MYC binding protein (MYCBP), Chlorocebus sabaeus

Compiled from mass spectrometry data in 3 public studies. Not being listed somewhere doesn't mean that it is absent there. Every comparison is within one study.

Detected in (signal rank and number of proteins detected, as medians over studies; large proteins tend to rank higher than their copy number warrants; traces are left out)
COS-7 cells | rank 1300 of 7900 (1 study)
Vero E6 cells (Chlorocebus sabaeus with Severe acute respiratory syndrome coronavirus 2) | rank 1600 of 5200 (2 studies, 1300 to 1900)
Vero E6 cells | rank 1600 of 5100 (2 studies, 1500 to 1600)